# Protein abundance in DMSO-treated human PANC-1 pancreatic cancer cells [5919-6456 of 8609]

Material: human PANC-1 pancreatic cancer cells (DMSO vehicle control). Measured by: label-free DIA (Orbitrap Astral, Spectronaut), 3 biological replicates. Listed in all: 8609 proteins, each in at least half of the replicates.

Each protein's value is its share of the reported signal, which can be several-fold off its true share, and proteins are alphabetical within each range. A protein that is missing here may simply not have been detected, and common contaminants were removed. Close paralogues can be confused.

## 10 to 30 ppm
ATP-binding cassette sub-family C member 5 (ABCC5); Medium-chain acyl-CoA ligase ACSF2, mitochondrial (ACSF2); AF4/FMR2 family member 2 (AFF2); Anthrax toxin receptor 1 (ANTXR1); Amyloid-beta A4 precursor protein-binding family A member 3 (APBA3); DNA-(apurinic or apyrimidinic site) endonuclease 2 (APEX2); Aprataxin and PNK-like factor (APLF); Rho GTPase-activating protein 18 (ARHGAP18); HMG box transcription factor BBX (BBX); Branched-chain-amino-acid aminotransferase, mitochondrial (BCAT2); Bridging integrator 3 (BIN3); Serine/threonine-protein kinase B-raf (BRAF); Seipin (BSCL2); UPF0461 protein C5orf24 (C5orf24); Caldesmon (CALD1); CDKN2AIP N-terminal-like protein (CDKN2AIPNL); Coiled-coil-helix-coiled-coil-helix domain-containing protein 10, mitochondrial (CHCHD10); Calcium and integrin-binding protein 1 (CIB1); Nuclear envelope phosphatase-regulatory subunit 1 (CNEP1R1); Cytochrome c oxidase assembly protein COX16 homolog, mitochondrial (COX16); Cysteine-rich PDZ-binding protein (CRIPT).
Protein CutA (CUTA); Cytoglobin (CYGB); Dysbindin domain-containing protein 1 (DBNDD1); Dehydrogenase/reductase SDR family member 1 (DHRS1); Protein diaphanous homolog 3 (DIAPH3); DnaJ homolog subfamily C member 14 (DNAJC14); Dynein light chain Tctex-type protein 2B (DYNLT2B); EF-hand calcium-binding domain-containing protein 14 (EFCAB14); Endoglin (ENG); Protein 4.1 (EPB41); ETS domain-containing transcription factor ERF (ERF); Serine protease FAM111A (FAM111A); FAST kinase domain-containing protein 1, mitochondrial (FASTKD1); Fibroblast growth factor 2 (FGF2); FGGY carbohydrate kinase domain-containing protein (FGGY); FYVE and coiled-coil domain-containing protein 1 (FYCO1); Guanine nucleotide-binding protein subunit beta-like protein 1 (GNB1L); GPN-loop GTPase 3 (GPN3); Very-long-chain (3R)-3-hydroxyacyl-CoA dehydratase 2 (HACD2); HAUS augmin-like complex subunit 4 (HAUS4); HAUS augmin-like complex subunit 5 (HAUS5).
High mobility group nucleosome-binding domain-containing protein 5 (HMGN5); Serine protease HTRA2, mitochondrial (HTRA2); Ras GTPase-activating-like protein IQGAP2 (IQGAP2); KICSTOR complex protein ITFG2 (ITFG2); Transcription factor Jun (JUN); Histone-lysine N-methyltransferase KMT5B (KMT5B); Lipid droplet-associated hydrolase (LDAH); LIM domain kinase 2 (LIMK2); Leucine-rich repeat-containing protein 14 (LRRC14); Transcription factor MafG (MAFG); Mitogen-activated protein kinase kinase kinase 3 (MAP3K3); E3 ubiquitin-protein ligase MIB1 (MIB1); MLX-interacting protein (MLXIP); Protein MMS22-like (MMS22L); Metal regulatory transcription factor 1 (MTF1); Myopalladin (MYPN); Nuclear transcription factor Y subunit alpha (NFYA); Non-structural maintenance of chromosomes element 4 homolog A (NSMCE4A); NAD-capped RNA hydrolase NUDT12 (NUDT12); Diphosphoinositol polyphosphate phosphohydrolase 2 (NUDT4); NACHT domain- and WD repeat-containing protein 1 (NWD1).
tRNA N6-adenosine threonylcarbamoyltransferase, mitochondrial (OSGEPL1); Osteopetrosis-associated transmembrane protein 1 (OSTM1); Paired box protein Pax-2 (PAX2); All trans-polyprenyl-diphosphate synthase PDSS2 (PDSS2); Peroxisomal membrane protein PEX13 (PEX13); GPI ethanolamine phosphate transferase 3, catalytic subunit (PIGO); Protein O-mannose kinase (POMK); Proteasome subunit beta type-9 (PSMB9); Pentatricopeptide repeat-containing protein 2, mitochondrial (PTCD2); Receptor-type tyrosine-protein phosphatase F (PTPRF); E3 ubiquitin-protein ligase RAD18 (RAD18); DNA repair protein RAD51 homolog 3 (RAD51C); Putative ribosome-binding factor A, mitochondrial (RBFA); Ribosomal protein S6 kinase alpha-4 (RPS6KA4); Sacsin (SACS); Protein-associating with the carboxyl-terminal domain of ezrin (SCYL3); SH3 domain-binding protein 5-like (SH3BP5L); SH3 domain-containing protein 19 (SH3D19); Solute carrier family 25 member 32 (SLC25A32); Zinc transporter ZIP10 (SLC39A10); Solute carrier family 66 member 3 (SLC66A3).
Small integral membrane protein 1 (SMIM1); Small integral membrane protein 12 (SMIM12); Beta-synuclein (SNCB); Single-stranded DNA-binding protein 4 (SSBP4); Rho GTPase-activating protein SYDE1 (SYDE1); E3 ubiquitin-protein ligase synoviolin (SYVN1); Transcriptional adapter 1 (TADA1); TAF6-like RNA polymerase II p300/CBP-associated factor-associated factor 65 kDa subunit 6L (TAF6L); Transcription initiation factor TFIID subunit 8 (TAF8); Transcriptional enhancer factor TEF-3 (TEAD4); Terminal nucleotidyltransferase 4B (TENT4B); Trimethylguanosine synthase (TGS1); Mechanosensitive cation channel TMEM63B (TMEM63B); Meckelin (TMEM67); Tumor necrosis factor alpha-induced protein 8 (TNFAIP8); Tubulin alpha chain-like 3 (TUBAL3); Gamma-tubulin complex component 3 (TUBGCP3); Tuftelin (TUFT1); Ubiquitin-associated domain-containing protein 1 (UBAC1); Vacuolar protein sorting-associated protein 37C (VPS37C); WD repeat and FYVE domain-containing protein 3 (WDFY3).
GATOR2 complex protein WDR24 (WDR24); WD repeat-containing protein 47 (WDR47); WD repeat-containing protein WRAP73 (WRAP73); Protein YIF1A (YIF1A); Zinc finger and BTB domain-containing protein 11 (ZBTB11); Palmitoyltransferase ZDHHC13 (ZDHHC13); Zinc finger C3H1 domain-containing protein (ZFC3H1); Zinc finger protein 512 (ZNF512); Zinc finger protein 780A (ZNF780A); E3 ubiquitin-protein ligase ZNRF2 (ZNRF2).

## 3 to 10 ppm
Phospholipid-transporting ATPase ABCA3 (ABCA3); ATP-binding cassette sub-family B member 10, mitochondrial (ABCB10); Lysophosphatidic acid phosphatase type 6 (ACP6); tRNA-specific adenosine deaminase 1 (ADAT1); Arf-GAP with GTPase, ANK repeat and PH domain-containing protein 1 (AGAP1); Angiogenic factor with G patch and FHA domains 1 (AGGF1); Guanidino acid hydrolase, mitochondrial (AGMAT); 1-acyl-sn-glycerol-3-phosphate acyltransferase beta (AGPAT2); 1-acyl-sn-glycerol-3-phosphate acyltransferase epsilon (AGPAT5); Androgen-induced gene 1 protein (AIG1); AFG2-interacting ribosome maturation factor (AIRIM); AKT-interacting protein (AKTIP); AMMECR1-like protein (AMMECR1L); AMP deaminase 3 (AMPD3); Ankyrin-3 (ANK3); Ankyrin repeat and IBR domain-containing protein 1 (ANKIB1); Ankyrin repeat domain-containing protein 27 (ANKRD27).
Ankyrin repeat domain-containing protein 39 (ANKRD39); AP-4 complex subunit mu-1 (AP4M1); Gamma-secretase subunit APH-1A (APH1A); Rho guanine nucleotide exchange factor 35 (ARHGEF35); Rho guanine nucleotide exchange factor 4 (ARHGEF4); ARL14 effector protein (ARL14EP); ADP-ribosylation factor-like protein 6-interacting protein 6 (ARL6IP6); Armadillo repeat-containing X-linked protein 3 (ARMCX3); Aryl hydrocarbon receptor nuclear translocator (ARNT); Putative Polycomb group protein ASXL2 (ASXL2); Activating transcription factor 7-interacting protein 1 (ATF7IP); Phospholipid-transporting ATPase IH (ATP11A); Polyamine-transporting ATPase 13A3 (ATP13A3); Ataxin-1 (ATXN1); UDP-GalNAc:beta-1,3-N-acetylgalactosaminyltransferase 1 (B3GALNT1); Beta-1,3-galactosyltransferase 6 (B3GALT6); Beta-1,4-galactosyltransferase 7 (B4GALT7).
Ubiquitin carboxyl-terminal hydrolase BAP1 (BAP1); Bromodomain adjacent to zinc finger domain protein 2B (BAZ2B); Breast cancer anti-estrogen resistance protein 3 (BCAR3); BEN domain-containing protein 3 (BEND3); Bridge-like lipid transfer protein family member 3A (BLTP3A); BLOC-1-related complex subunit 8 (BORCS8); Bromodomain-containing protein 1 (BRD1); Bromodomain-containing protein 7 (BRD7); Breast cancer metastasis-suppressor 1 (BRMS1); Serine/threonine-protein kinase BRSK2 (BRSK2); Uncharacterized protein C1orf226 (C1orf226); Uncharacterized protein C6orf132 (C6orf132); Splicing factor Cactin (CACTIN); Calcium-binding and coiled-coil domain-containing protein 1 (CALCOCO1); Calcium/calmodulin-dependent protein kinase type 1 (CAMK1); Calpain-5 (CAPN5); Caspase recruitment domain-containing protein 19 (CARD19).
Caspase-9 (CASP9); 3-oxoacyl-[acyl-carrier-protein] reductase (CBR4); Chromobox protein homolog 2 (CBX2); Mitochondrial potassium channel (CCDC51); Coiled-coil domain-containing protein 85C (CCDC85C); Coiled-coil domain-containing protein 90B, mitochondrial (CCDC90B); Serine-rich coiled-coil domain-containing protein 2 (CCSER2); T-complex protein 1 subunit zeta-2 (CCT6B); Tumor necrosis factor receptor superfamily member 5 (CD40); M-phase inducer phosphatase 3 (CDC25C); Hsp90 co-chaperone Cdc37-like 1 (CDC37L1); Cell division control protein 45 homolog (CDC45); Cell division cycle 7-related protein kinase (CDC7); Cell division cycle-associated protein 4 (CDCA4); Histone H3-like centromeric protein A (CENPA); Centromere protein K (CENPK); Centromere protein M (CENPM).
Centrosomal protein of 76 kDa (CEP76); Coiled-coil-helix-coiled-coil-helix domain-containing protein 7 (CHCHD7); Carbohydrate sulfotransferase 3 (CHST3); Cytosolic iron-sulfur assembly component 2A (CIAO2A); CDGSH iron-sulfur domain-containing protein 3, mitochondrial (CISD3); Cytoskeleton-associated protein 2-like (CKAP2L); CKLF-like MARVEL transmembrane domain-containing protein 3 (CMTM3); Cap-specific mRNA (nucleoside-2'-O-)-methyltransferase 2 (CMTR2); CCR4-NOT transcription complex subunit 6-like (CNOT6L); CCR4-NOT transcription complex subunit 7 (CNOT7); Conserved oligomeric Golgi complex subunit 3 (COG3); Collagen alpha-1(VII) chain (COL7A1); Cytoplasmic polyadenylation element-binding protein 4 (CPEB4); Death domain-containing protein CRADD (CRADD); Protein cereblon (CRBN); CREB-regulated transcription coactivator 1 (CRTC1); Cryptochrome-2 (CRY2).
CST complex subunit CTC1 (CTC1); Beta-catenin-interacting protein 1 (CTNNBIP1); CUE domain-containing protein 1 (CUEDC1); Pre-mRNA-splicing factor CWC25 homolog (CWC25); CXXC-type zinc finger protein 1 (CXXC1); Cytochrome P450 2S1 (CYP2S1); Disabled homolog 2-interacting protein (DAB2IP); DAZ-associated protein 2 (DAZAP2); DCN1-like protein 3 (DCUN1D3); Phospholipase DDHD1 (DDHD1); Triacylglycerol hydrolase DDHD2 (DDHD2); DENN domain-containing protein 5B (DENND5B); Desumoylating isopeptidase 1 (DESI1); Diacylglycerol kinase delta (DGKD); Diacylglycerol kinase eta (DGKH); Dihydroorotate dehydrogenase (quinone), mitochondrial (DHODH); Divergent protein kinase domain 2A (DIPK2A).
Disks large homolog 5 (DLG5); Dipeptidyl peptidase 8 (DPP8); Kinetochore-associated protein DSN1 homolog (DSN1); tRNA-dihydrouridine(16/17) synthase [NAD(P)(+)]-like (DUS1L); RNA/RNP complex-1-interacting phosphatase (DUSP11); Dual specificity protein phosphatase 22 (DUSP22); Cytoplasmic dynein 2 heavy chain 1 (DYNC2H1); Transcription factor E2F4 (E2F4); ELL-associated factor 1 (EAF1); Early estrogen-induced gene 1 protein (EEIG1); EF-hand domain-containing protein D1 (EFHD1); Embigin (EMB); Nucleoside diphosphate phosphatase ENTPD5 (ENTPD5); Ectonucleoside triphosphate diphosphohydrolase 6 (ENTPD6); Band 4.1-like protein 5 (EPB41L5); Enhancer of polycomb homolog 1 (EPC1); Epithelial cell adhesion molecule (EPCAM).
EPM2A-interacting protein 1 (EPM2AIP1); Ena/VASP-like protein (EVL); 40-kDa huntingtin-associated protein (F8A1); Protein FAM76A (FAM76A); Protein FAM83G (FAM83G); Probable fibrosin-1 (FBRS); F-box only protein 10 (FBXO10); F-box/WD repeat-containing protein 8 (FBXW8); Ferry endosomal RAB5 effector complex subunit 3 (FERRY3); FHF complex subunit HOOK-interacting protein 1B (FHIP1B); Ribitol 5-phosphate transferase FKRP (FKRP); Forkhead box protein C2 (FOXC2); FERM domain-containing protein 8 (FRMD8); Ferritin light chain (FTL); Polypeptide N-acetylgalactosaminyltransferase 4 (GALNT4); Gigaxonin (GAN); Ganglioside-induced differentiation-associated protein 2 (GDAP2).
Growth/differentiation factor 15 (GDF15); Gem-associated protein 7 (GEMIN7); GRB10-interacting GYF protein 1 (GIGYF1); D-glucuronyl C5-epimerase (GLCE); Glycine dehydrogenase (decarboxylating), mitochondrial (GLDC); Glycosyltransferase 8 domain-containing protein 1 (GLT8D1); GEM-interacting protein (GMIP); Guanine nucleotide-binding protein G(i) subunit alpha-1 (GNAI1); Guanine nucleotide-binding protein G(q) subunit alpha (GNAQ); G patch domain-containing protein 2 (GPATCH2); Golgi pH regulator A (GPR89A/GPR89B); G-protein-signaling modulator 1 (GPSM1); G protein-coupled receptor kinase 6 (GRK6); Gasdermin-E (GSDME); General transcription factor IIH subunit 5 (GTF2H5); General transcription factor 3C polypeptide 6 (GTF3C6); 5-taurinomethyluridine-[tRNA] synthase subunit GTPB3, mitochondrial (GTPBP3).
Translation factor GUF1, mitochondrial (GUF1); Histone deacetylase 4 (HDAC4); HEAT repeat-containing protein 5A (HEATR5A); Homocysteine-responsive endoplasmic reticulum-resident ubiquitin-like domain member 1 protein (HERPUD1); Adenosine 5'-monophosphoramidase HINT3 (HINT3); HLA class I histocompatibility antigen, B alpha chain (HLA-B); Homeobox protein Hox-B4 (HOXB4); Homeobox protein Hox-B7 (HOXB7); Homeobox protein Hox-C11 (HOXC11); 4-hydroxyphenylpyruvate dioxygenase-like protein (HPDL); Iron-sulfur cluster co-chaperone protein HscB (HSCB); 3-keto-steroid reductase/17-beta-hydroxysteroid dehydrogenase 7 (HSD17B7); (3R)-3-hydroxyacyl-CoA dehydrogenase (HSD17B8); Inhibitor of Bruton tyrosine kinase (IBTK); Intermediate filament family orphan 2 (IFFO2); Interferon gamma receptor 1 (IFNGR1); Interferon-related developmental regulator 1 (IFRD1).
Insulin-like growth factor 1 receptor (IGF1R); Interleukin-13 receptor subunit alpha-1 (IL13RA1); Protein ILRUN (ILRUN); Inositol monophosphatase 2 (IMPA2); Inhibitor of growth protein 5 (ING5); Inositol polyphosphate-4-phosphatase type I A (INPP4A); Inositol polyphosphate-5-phosphatase A (INPP5A); Importin-13 (IPO13); IQ motif and SEC7 domain-containing protein 2 (IQSEC2); Insulin receptor substrate 1 (IRS1); T-cell immunomodulatory protein (ITFG1); Integral membrane protein 2C (ITM2C); Tyrosine-protein kinase JAK1 (JAK1); Transcription factor JunB (JUNB); Histone acetyltransferase KAT6B (KAT6B); BTB/POZ domain-containing protein KCTD1 (KCTD1); BTB/POZ domain-containing protein KCTD14 (KCTD14).
BTB/POZ domain-containing protein KCTD15 (KCTD15); BTB/POZ domain-containing protein KCTD18 (KCTD18); 3-ketodihydrosphingosine reductase (KDSR); Kinesin-like protein KIF16B (KIF16B); Kinesin-like protein KIF18B (KIF18B); Kin of IRRE-like protein 1 (KIRREL1); Kelch-like protein 42 (KLHL42); Kelch-like protein 9 (KLHL9); LIM domain-binding protein 1 (LDB1); Low density lipoprotein receptor adapter protein 1 (LDLRAP1); Leukocyte receptor cluster member 8 (LENG8); Galectin-related protein (LGALSL); DNA ligase 4 (LIG4); Protein lin-9 homolog (LIN9); LIX1-like protein (LIX1L); LLGL scribble cell polarity complex component 2 (LLGL2); Lon protease homolog 2, peroxisomal (LONP2).
LON peptidase N-terminal domain and RING finger protein 2 (LONRF2); Phosphatidate phosphatase LPIN3 (LPIN3); Leucine-rich repeat-containing protein 1 (LRRC1); Leucine-rich repeat-containing protein 58 (LRRC58); Macoilin (MACO1); Transcription factor MafK (MAFK); Alpha-mannosidase 2x (MAN2A2); Meiosis regulator and mRNA stability factor 1 (MARF1); Serine/threonine-protein kinase greatwall (MASTL); Matrilin-2 (MATN2); Methyl-CpG-binding domain protein 4 (MBD4); Methylmalonyl-CoA epimerase, mitochondrial (MCEE); Mediator of RNA polymerase II transcription subunit 11 (MED11); 12S rRNA N(4)-cytidine methyltransferase METTL15 (METTL15); RNA-binding protein MEX3B (MEX3B); RNA-binding protein MEX3D (MEX3D); UNC93-like protein MFSD11 (MFSD11).
Myeloid leukemia factor 2 (MLF2); Mixed lineage kinase domain-like protein (MLKL); Melanophilin (MLPH); Matrix metalloproteinase-14 (MMP14); 72 kDa type IV collagenase (MMP2); Motile sperm domain-containing protein 1 (MOSPD1); Large ribosomal subunit protein mL51 (MRPL51); Large ribosomal subunit protein mL52 (MRPL52); Small ribosomal subunit protein bS21m (MRPS21); Male-specific lethal 1 homolog (MSL1); NADH-ubiquinone oxidoreductase chain 5 (MT-ND5); Mitochondrial fission process protein 1 (MTFP1); Phosphatidylinositol-3,5-bisphosphate 3-phosphatase MTMR14 (MTMR14); Protein MTSS 2 (MTSS2); NAD kinase (NADK); Glutamine-dependent NAD(+) synthetase (NADSYN1); Protein NDRG1 (NDRG1).
NADH dehydrogenase (ubiquinone) complex I, assembly factor 6 (NDUFAF6); NADH dehydrogenase [ubiquinone] 1 alpha subcomplex assembly factor 8 (NDUFAF8); Nebulette (NEBL); Nucleolus and neural progenitor protein (NEPRO); Ephexin-1 (NGEF); NF-kappa-B inhibitor-interacting Ras-like protein 1 (NKIRAS1); Nicotinamide riboside kinase 1 (NMRK1); Glycylpeptide N-tetradecanoyltransferase 2 (NMT2); Nocturnin (NOCT); GATOR1 complex protein NPRL3 (NPRL3); Nuclear receptor-binding protein 2 (NRBP2); Nuclear exosome regulator NRDE2 (NRDE2); Nurim (NRM); tRNA (cytosine(72)-C(5))-methyltransferase NSUN6 (NSUN6); Neurotensin receptor type 1 (NTSR1); NAD(P)H pyrophosphatase NUDT13, mitochondrial (NUDT13); Uridine diphosphate glucose pyrophosphatase NUDT14 (NUDT14).
FMR1-interacting protein NUFIP1 (NUFIP1); Protein NYNRIN (NYNRIN); Optic atrophy 3 protein (OPA3); Oligophrenin-1 (OPHN1); Oxidation resistance protein 1 (OXR1); Immunoglobulin gamma-1 heavy chain (P0DOX5); PALM2-AKAP2 fusion protein (PALM2AKAP2); Pantothenate kinase 1 (PANK1); Pantothenate kinase 3 (PANK3); Poly [ADP-ribose] polymerase 2 (PARP2); PAS domain-containing serine/threonine-protein kinase (PASK); InaD-like protein (PATJ); PAX-interacting protein 1 (PAXIP1); Pterin-4-alpha-carbinolamine dehydratase 2 (PCBD2); Propionyl-CoA carboxylase alpha chain, mitochondrial (PCCA); Pericentriolar material 1 protein (PCM1); Prenylcysteine oxidase 1-like (PCYOX1L).
Myomegalin (PDE4DIP); High affinity cAMP-specific and IBMX-insensitive 3',5'-cyclic phosphodiesterase 8A (PDE8A); Inactive tyrosine-protein kinase PEAK1 (PEAK1); 6-phosphofructo-2-kinase/fructose-2,6-bisphosphatase 3 (PFKFB3); Lysine-specific demethylase PHF2 (PHF2); Phosphorylase b kinase regulatory subunit alpha, liver isoform (PHKA2); Phosphorylase b kinase gamma catalytic chain, liver/testis isoform (PHKG2); Phosphatidylinositol 3-kinase regulatory subunit beta (PIK3R2); Protein PIMREG (PIMREG); Type 1 phosphatidylinositol 4,5-bisphosphate 4-phosphatase (PIP4P1); Plexin-D1 (PLXND1); DNA polymerase delta subunit 4 (POLD4); DNA polymerase kappa (POLK); DNA-directed RNA polymerase I subunit RPA12 (POLR1H); Ribonuclease P/MRP protein subunit POP5 (POP5); Protein phosphatase 1 regulatory subunit 3D (PPP1R3D); Neurabin-1 (PPP1R9A).
PRELI domain-containing protein 1, mitochondrial (PRELID1); Protein kinase C epsilon type (PRKCE); Tyrosine-protein phosphatase non-receptor type 6 (PTPN6); Peptidyl-tRNA hydrolase (PTRH1); tRNA pseudouridine synthase Pus10 (PUS10); R3H domain-containing protein 2 (R3HDM2); Rab11 family-interacting protein 2 (RAB11FIP2); Ras-related protein Rab-7L1 (RAB29); Cell cycle checkpoint protein RAD17 (RAD17); Ankycorbin (RAI14); Ras GTPase-activating protein 3 (RASA3); Ras association domain-containing protein 7 (RASSF7); Probable RNA-binding protein 23 (RBM23); RNA-binding motif, single-stranded-interacting protein 2 (RBMS2); Rabenosyn-5 (RBSN); RCC1 domain-containing protein 1 (RCCD1); Reticulophagy regulator 3 (RETREG3).
Refilin-B (RFLNB); Rho-related GTP-binding protein RhoB (RHOB); Rho family-interacting cell polarization regulator 1 (RIPOR1); Zinc finger protein Rlf (RLF); Ribonuclease H1 (RNASEH1); E3 ubiquitin ligase RNF121 (RNF121); E3 ubiquitin-protein ligase RNF169 (RNF169); E3 ubiquitin-protein ligase RNF216 (RNF216); E3 ubiquitin-protein ligase RNF31 (RNF31); Ribosomal protein S6 kinase beta-2 (RPS6KB2); Ribosomal protein S6 kinase delta-1 (RPS6KC1); Run domain Beclin-1-interacting and cysteine-rich domain-containing protein (RUBCN); Protein RUFY3 (RUFY3); Runt-related transcription factor 1 (RUNX1); Runt-related transcription factor 2 (RUNX2); Retinoic acid receptor RXR-beta (RXRB); Selenocysteine lyase (SCLY).
Succinate dehydrogenase cytochrome b560 subunit, mitochondrial (SDHC); Protein transport protein Sec61 subunit gamma (SEC61G); Sentrin-specific protease 1 (SENP1); Secretion-regulating guanine nucleotide exchange factor (SERGEF); SH2 domain-containing protein 5 (SH2D5); SH3 domain-binding glutamic acid-rich-like protein 2 (SH3BGRL2); SHC-transforming protein 4 (SHC4); Sonic hedgehog protein (SHH); Paired amphipathic helix protein Sin3b (SIN3B); Signal-induced proliferation-associated 1-like protein 1 (SIPA1L1); Signal-induced proliferation-associated 1-like protein 3 (SIPA1L3); Homeobox protein SIX4 (SIX4); SKA complex subunit 1 (SKA1); Monocarboxylate transporter 8 (SLC16A2); Reduced folate transporter (SLC19A1); Neutral amino acid transporter A (SLC1A4); Peroxisomal membrane protein PMP34 (SLC25A17).
Mitochondrial basic amino acids transporter (SLC25A29); Zinc transporter ZIP1 (SLC39A1); Sodium- and chloride-dependent taurine transporter (SLC6A6); Mothers against decapentaplegic homolog 4 (SMAD4); Nonsense-mediated mRNA decay factor SMG7 (SMG7); Sorting nexin-14 (SNX14); Sorting nexin-19 (SNX19); CMP-N-acetylneuraminate-beta-galactosamide-alpha-2,3-sialyltransferase 4 (ST3GAL4); Syntaxin-3 (STX3); Serine/threonine/tyrosine-interacting protein (STYX); Formylglycine-generating enzyme (SUMF1); Nesprin-1 (SYNE1); TGF-beta-activated kinase 1 and MAP3K7-binding protein 2 (TAB2); 3'-5' RNA nuclease TATDN2 (TATDN2); TBC1 domain family member 10A (TBC1D10A); TBC domain-containing protein kinase-like protein (TBCK); TRPM8 channel-associated factor 2 (TCAF2).
Transcription factor E2-alpha (TCF3); Transcription factor 7-like 2 (TCF7L2); Poly(A) RNA polymerase GLD2 (TENT2); Telomeric repeat-binding factor 2 (TERF2); Tesmin (TESMIN); Transcription factor Dp-1 (TFDP1); Transforming growth factor-beta receptor-associated protein 1 (TGFBRAP1); Mitochondrial import inner membrane translocase subunit Tim17-B (TIMM17B); Thymidine kinase 2, mitochondrial (TK2); Transmembrane protein 120A (TMEM120A); Transmembrane protein 161A (TMEM161A); Transmembrane protein 222 (TMEM222); Transmembrane protein 65 (TMEM65); Tumor necrosis factor alpha-induced protein 2 (TNFAIP2); TNFAIP3-interacting protein 1 (TNIP1); Trinucleotide repeat-containing gene 6A protein (TNRC6A); Trinucleotide repeat-containing gene 6C protein (TNRC6C).
Mitochondrial import receptor subunit TOM6 homolog (TOMM6); TraB domain-containing protein (TRABD); tRNA (cytosine(38)-C(5))-methyltransferase (TRDMT1); Tripartite motif-containing protein 59 (TRIM59); tRNA:m(4)X modification enzyme TRM13 homolog (TRMT13); Tsukushi (TSKU); Tetratricopeptide repeat protein 17 (TTC17); Tetratricopeptide repeat protein 28 (TTC28); TELO2-interacting protein 1 homolog (TTI1); TELO2-interacting protein 2 (TTI2); Gamma-tubulin complex component 5 (TUBGCP5); Peroxisomal leader peptide-processing protease (TYSND1); S-adenosyl-L-methionine-dependent tRNA 4-demethylwyosine synthase TYW1 (TYW1); Ubiquitin-conjugating enzyme E2 E3 (UBE2E3); Ubiquitin-conjugating enzyme E2 J2 (UBE2J2); Serine/threonine-protein kinase ULK2 (ULK2); Protein unc-13 homolog B (UNC13B).
RING finger protein unkempt homolog (UNK); Ubiquinol-cytochrome c reductase complex assembly factor 6 (UQCC6); Upstream stimulatory factor 1 (USF1); Ubiquitin carboxyl-terminal hydrolase 32 (USP32); Ubiquitin carboxyl-terminal hydrolase 46 (USP46); Ubiquitin carboxyl-terminal hydrolase 6 (USP6); UV radiation resistance-associated gene protein (UVRAG); Vasorin (VASN); Vacuolar ATPase assembly protein VMA22 (VMA22); WD repeat-containing protein 41 (WDR41); WD repeat-containing protein 53 (WDR53); WD repeat-containing protein 7 (WDR7); Protein WWC2 (WWC2); NEDD4-like E3 ubiquitin-protein ligase WWP1 (WWP1); Protein YAE1 homolog (YAE1); Protein YIF1B (YIF1B); Ubiquitin thioesterase OTU1 (YOD1).
Zinc finger and BTB domain-containing protein 10 (ZBTB10); rRNA N(6)-adenosine-methyltransferase ZCCHC4 (ZCCHC4); Zinc finger TRAF-type-containing protein 1 (ZFTRAF1); Zinc finger X-chromosomal protein (ZFX); Zinc finger FYVE domain-containing protein 1 (ZFYVE1); Zinc fingers and homeoboxes protein 1 (ZHX1); Zinc finger matrin-type protein 5 (ZMAT5); Zinc finger MYND domain-containing protein 11 (ZMYND11); Zinc finger protein 24 (ZNF24); Zinc finger protein 460 (ZNF460); Zinc finger protein 512B (ZNF512B); Zinc finger protein 629 (ZNF629); Zinc finger protein 770 (ZNF770); Zinc finger HIT domain-containing protein 1 (ZNHIT1); Zinc finger SWIM domain-containing protein 8 (ZSWIM8).